**Mus musculus Mtmr10 (Myotubularin-related protein 10)**

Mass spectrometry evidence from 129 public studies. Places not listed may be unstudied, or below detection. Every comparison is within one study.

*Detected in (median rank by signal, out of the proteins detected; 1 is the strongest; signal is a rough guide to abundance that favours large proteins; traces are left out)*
- pancreatic cancer cells  rank 1300 of 7100 (1 study)
- macrophages  rank 1800 of 5500 (2 studies, 260 to 3300)
- podocytes  rank 2400 of 7400 (1 study)
- B16 cells  rank 2200 of 5600 (1 study)
- thoracic aorta  rank 2800 of 7900 (1 study)
- spinal cord neural stem cells  rank 2300 of 5400 (1 study)
- femur  rank 2500 of 6200 (1 study)
- mammary tumor cells  rank 1700 of 2700 (1 study)
- pancreas  rank 2800 of 7400 (2 studies, 2500 to 3100)
- lung fibroblasts  rank 2800 of 7100 (1 study)
- AML12 cells  rank 2500 of 5600 (2 studies)
- astrocytes  rank 2800 of 6800 (2 studies, 2100 to 3500)
- glomeruli  rank 3400 of 9700 (1 study)
- Hepa 1-6 cells  rank 2800 of 6100 (2 studies, 2700 to 2900)
- spinal cord stem cell cultures  rank 2500 of 4900 (1 study)
- forebrain  rank 3100 of 7600 (1 study)
- brain endothelial cells  rank 3100 of 7200 (1 study)
- distal colon  rank 2900 of 6000 (1 study)
- cancer-associated fibroblasts  rank 2900 of 5500 (1 study)
- KP-1 cells  rank 2400 of 3600 (1 study)
- hepatocytes  rank 3400 of 7100 (2 studies, 3200 to 3600)
- bone marrow-derived macrophages  rank 3200 of 6300 (5 studies, 2000 to 4000)
- pelvis  rank 3200 of 6100 (1 study)
- C2C12 cells  rank 3500 of 7200 (1 study)
- submandibular gland  rank 2600 of 3900 (1 study)
- KPK cells  rank 2500 of 3700 (1 study)
- B16-F10 cells  rank 3600 of 7400 (1 study)
- sublingual gland  rank 2600 of 3900 (1 study)
- lung  rank 3600 of 7000 (7 studies, 1100 to 4500)
- hippocampus  rank 3500 of 6500 (3 studies, 1700 to 4000)
- liver  rank 3300 of 6000 (38 studies, middle half 2700 to 3700)
- tenocytes  rank 3400 of 6200 (1 study)
- nucleus pulposus  rank 2800 of 4300 (1 study)
- NIH-3T3 cells  rank 3600 of 6800 (3 studies, 1200 to 4400)
- paw skin  rank 3700 of 6900 (2 studies, 3100 to 4400)
- gonadal white adipocytes  rank 3900 of 7600 (1 study)
- primary myoblasts  rank 3500 of 6000 (1 study)
- striatum  rank 3900 of 7700 (2 studies, 2400 to 5500)
- pericytes  rank 3200 of 5000 (1 study)
- colon epithelial cells  rank 3600 of 6200 (2 studies, 2700 to 4500)
- hepatoma cells  rank 4400 of 8600 (1 study)
- brain  rank 3800 of 6400 (6 studies, 2000 to 6400)
- proximal colon  rank 3700 of 5900 (1 study)
- lung adenocarcinoma cells  rank 3600 of 5500 (1 study)
- cerebral cortex  rank 4500 of 8600 (1 study)
- kidney  rank 3900 of 6600 (5 studies, 3400 to 4500)
- bEnd.3 cells  rank 3500 of 5300 (2 studies, 3300 to 3800)
- spleen  rank 4400 of 8400 (2 studies, 4000 to 4800)
- brown adipose tissue  rank 3800 of 6100 (3 studies, 3200 to 4900)
- lung tumor  rank 3700 of 5500 (1 study)
- embryonic fibroblasts  rank 4200 of 6900 (9 studies, middle half 3700 to 4700)
- muscle stem cells  rank 4200 of 6900 (1 study)
- N9 microglia  rank 4000 of 6300 (1 study)
- CD8+ T cells  rank 4600 of 7700 (2 studies, 4400 to 4700)
- thalamus  rank 4900 of 8800 (1 study)
- cortical astrocytes  rank 4200 of 6500 (1 study)
- small cell lung cancer cells  rank 4000 of 5700 (1 study)
- visceral adipose tissue  rank 5000 of 8700 (1 study)
- subcutaneous adipose tissue  rank 5000 of 8700 (1 study)
- MIN6 cells  rank 4900 of 8300 (1 study)
- stomach  rank 4600 of 7400 (2 studies, 4500 to 4800)
- ileum  rank 4300 of 6100 (1 study)
- spermatocytes  rank 4700 of 7000 (1 study)
- BV-2 cells  rank 5100 of 8100 (1 study)
- kidney glomerulus  rank 5300 of 8800 (1 study)
- large intestine  rank 4900 of 7300 (1 study)
- hippocampal neurons  rank 5100 of 8000 (1 study)
- round spermatids  rank 4800 of 7000 (1 study)
- primary neurons  rank 5700 of 9200 (1 study)
- spinal cord macrophages  rank 5400 of 8400 (1 study)
- dorsal root ganglion  rank 5800 of 8800 (2 studies, 5500 to 6200)

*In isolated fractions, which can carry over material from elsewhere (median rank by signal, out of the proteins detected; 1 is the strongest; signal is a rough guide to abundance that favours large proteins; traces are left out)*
- bone marrow, cytoplasm  rank 1800 of 7300 (1 study)

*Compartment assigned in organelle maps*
- nucleus  liver

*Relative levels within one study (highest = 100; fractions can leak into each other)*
- paw skin 100, dorsal spinal cord 67, dorsal root ganglion 35, sciatic nerve 29
- striatum 100, tectum 95, septum 81, cerebellum 79, down to hippocampus 47

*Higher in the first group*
- Compound 27 Elovl1 inhibitor (7 days) vs vehicle, in membrane fraction of bone marrow cells from INR leukemic mice co-cultured with bone marrow endothelial cells: 1.9x (n=3)
- Beng50 vs untreated, wild-type cells, in cultured mouse cells with wild-type ZNG1: quantified only in WT Beng50 (n=4)
- 4 weeks vs 1 week of age, in kidney of C57BL/6J mice: 1.6x (n=10)

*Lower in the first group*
- wild-type C. rodentium-attached cells (6 dpi) vs uninfected, in EpCAM+ colonic epithelial cells sorted from distal colon of C57BL/6 mice: 1.5x (n=3)
- CRM12 C. rodentium-attached cells (6 dpi) vs uninfected, in EpCAM+ colonic epithelial cells sorted from distal colon of C57BL/6 mice: 1.5x (n=3)
- lysolecithin lesion at 7 dpi vs no injection, in corpus callosum of mice: quantified only in 0 dpi control (n=4)
- high-fat diet vs chow diet, both vehicle-treated, in liver tissue of adult male C57BL/6N mice on a high-fat diet vs liver tissue of adult male C57BL/6N mice on a chow diet: 1.5x (n=3)
- early pachytene vs zygotene spermatocytes, in sorted male germ cells from mouse testis: 1.5x (n=3)

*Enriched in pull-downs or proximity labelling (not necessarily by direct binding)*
- PSD95-TurboID in stratum oriens vs control TurboID, in biotinylated proteins captured from hippocampal CA1 of mice: quantified only in Stratum oriens (n=4)

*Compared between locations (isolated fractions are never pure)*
- dorsal spinal cord vs dorsal root ganglia, in Mus musculus: 1.8x higher (n=6)
- kidney vs liver, ZT7, in Mus musculus nuclear extract: 3.9x lower (n=3)
- liver vs brain, in Mus musculus: 2x higher (n=2)
- liver vs brain, in Mus musculus: 1.5x higher (n=2)
- lung vs liver, ZT7, in Mus musculus nuclear extract: 2.1x lower (n=3)

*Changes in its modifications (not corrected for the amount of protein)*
- S603 phosphorylation (Q7TPM9): day 3 vs day 1 after plating, Erk1 R84H, in mouse NIH3T3 cell clones stably expressing human Erk1: 5.9x lower (n=3)
- S603 phosphorylation (Q7TPM9): BVD-523 vs no inhibitor, wild-type Erk1, day 3, in mouse NIH3T3 cell clones stably expressing human Erk1: 3.9x lower (n=3)
- S603 phosphorylation (Q7TPM9): BVD-523 vs no inhibitor, Erk1 R84S, day 3, in mouse NIH3T3 cell clones stably expressing human Erk1: 3.4x lower (n=3)
- S745 phosphorylation (Q7TPM9): Fgfr2 lacking exon 18 vs full-length Fgfr2, in mouse NMuMG mammary epithelial cells stably expressing the indicated construct: quantified only in Fgfr2-FL (n=4)
- Y576 phosphotyrosine (Q7TPM9): Fgfr2 lacking exon 18 vs full-length Fgfr2, in mouse NMuMG mammary epithelial cells stably expressing the indicated construct: 2.4x lower (n=3)
- Y704 phosphotyrosine (Q7TPM9): Fgfr2 lacking exon 18 vs full-length Fgfr2, in mouse NMuMG mammary epithelial cells stably expressing the indicated construct: 2.2x higher (n=3)